Daphnia magna Monoglyceride lipase (APZ42_019804)

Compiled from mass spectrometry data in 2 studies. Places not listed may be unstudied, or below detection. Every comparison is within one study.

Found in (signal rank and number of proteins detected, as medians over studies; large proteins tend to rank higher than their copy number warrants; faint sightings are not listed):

gut — #960 of 5000 (1 study)
whole body — #1200 of 4400 (1 study)
whole organism — #1500 of 2300 (1 study)